## Mus musculus Runx2, Runt-related transcription factor 2

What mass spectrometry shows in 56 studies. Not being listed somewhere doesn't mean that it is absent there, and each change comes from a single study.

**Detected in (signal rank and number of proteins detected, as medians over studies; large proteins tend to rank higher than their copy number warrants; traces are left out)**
T cells | no. 1200 of 7400 (1 study)
muscle stem cells | no. 2200 of 6900 (1 study)
cytotoxic T cells | no. 2300 of 6600 (5 studies, 1600 to 3900)
γδT17 cells | no. 2300 of 6100 (1 study)
leukemia stem cells | no. 2300 of 6100 (2 studies, 1800 to 2900)
Hoxb8 progenitor cells | no. 2200 of 4800 (1 study)
liver-recruited macrophages | no. 2300 of 4600 (1 study)
NIH-3T3 cells | no. 2800 of 6800 (1 study)
hematopoietic progenitor cells | no. 2900 of 6600 (1 study)
CD8+ T cells | no. 2900 of 6700 (8 studies, middle half 2200 to 3400)
calvarial osteoblasts | no. 2500 of 4800 (1 study)
KP-1 cells | no. 2300 of 3600 (1 study)
pancreatic cancer cells | no. 3400 of 7100 (1 study)
embryonic fibroblasts | no. 3400 of 6800 (13 studies, middle half 1900 to 4200)
AML cells | no. 3200 of 5600 (1 study)
Hepa 1-6 cells | no. 3900 of 7800 (1 study)
C2C12 cells | no. 3900 of 7200 (1 study)
primary myoblasts | no. 3600 of 6000 (1 study)
lung adenocarcinoma cells | no. 3500 of 5500 (1 study)
fibroblasts | no. 4200 of 7900 (1 study)
bone marrow inflammatory monocytes | no. 3900 of 6700 (1 study)
ovary | no. 3900 of 5900 (1 study)
ML-1 cells | no. 4500 of 7100 (1 study)
E0771 cells | no. 4100 of 6000 (1 study)
hepatoma cells | no. 5000 of 8600 (1 study)
spinal cord macrophages | no. 5500 of 8400 (1 study)

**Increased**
primary CD4+ T cells from mice transduced with a Foxk1 vector vs primary CD4+ T cells from mice transduced with an empty vector | FOXK1 overexpression vs empty vector, non-stimulated | 2.3x (n=4)
primary CD4+ T cells from mice transduced with a Foxk1 vector vs primary CD4+ T cells from mice transduced with an empty vector | FOXK1 overexpression vs empty vector, both activated with CD3/CD28 for 24 h | 1.9x (n=4)
primary CD4+ T cells from mice transduced with a Foxk1 vector vs primary CD4+ T cells from mice transduced with an empty vector | FOXK1 overexpression vs empty vector, both activated with CD3/CD28 for 48 h | 1.5x (n=4)
primary CD4+ T cells from mice transduced with an empty vector | CD3/CD28 activation for 24 h vs non-stimulated, empty vector | 6x (n=4)
primary CD4+ T cells from mice transduced with an empty vector | CD3/CD28 activation for 48 h vs non-stimulated, empty vector | 11x (n=4)
decellularized extracellular matrix of colon from mice | DSS colitis day 10 vs healthy | 3.5x (n=5)
decellularized extracellular matrix of colon from mice | DSS colitis day 80 vs healthy | 3.3x (n=5)
L3-5 dorsal root ganglia of 4-week-old male mice | spared nerve injury vs sham, 14 days after surgery | 1.6x (n=6)
mouse MH22a hepatoma cells | tirapazamine-resistant subline (kept in 5 µM tirapazamine) vs parental line | 1.3x (n=3)
cultured NG2-positive pericytes from mouse skin | siRNA knockdown vs negative control siRNA | 1.6x (n=3)

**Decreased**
neutrophils differentiated from mouse Hoxb8 cells for 4 days vs mouse Hoxb8 cell-derived progenitors, before differentiation | day 4 neutrophils vs day 0 progenitors, control cells | 2.6x (n=3)
leukemia stem cell-enriched GFP+Kit+ bone marrow cells from mice transplanted with LSK cells transduced with an oncogene | AML1-ETO-driven vs MLL-AF9-driven leukemia | 4.1x (n=4)
Lin-negative leukemia stem cells sorted from spleens of leukemic mice | Slc6a6 (TauT) knockout vs wild type | 3.2x (n=5)

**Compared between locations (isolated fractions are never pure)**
Mus musculus | pDC vs cDC1 | 14x higher (n=4)
Mus musculus | pDC vs cDC2 | 5.7x higher (n=4)

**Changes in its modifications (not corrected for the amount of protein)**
S107 phosphorylation (Q08775): quiescent primary lung fibroblasts from mice, grown to confluence in culture | 450 mOsm/l medium vs 350 mOsm/l control, both at 37 °C | 1.4x higher (n=2)
S426 phosphorylation (Q08775): quiescent primary lung fibroblasts from mice, grown to confluence in culture | 32 °C vs 37 °C, both in 350 mOsm/l medium | 2.3x lower (n=2)